## mic-33, Putative mitochondrial 2-oxoglutarate/malate carrier protein in Neurospora crassa [P0C582]

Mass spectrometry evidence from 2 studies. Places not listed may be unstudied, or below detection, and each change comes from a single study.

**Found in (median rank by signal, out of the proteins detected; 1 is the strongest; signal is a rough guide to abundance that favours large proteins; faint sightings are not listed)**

  conidia  no. 1200 of 3600 (1 study)
  mycelium  no. 1700 of 3600 (1 study)
  cultured cells  no. 2400 of 3600 (1 study)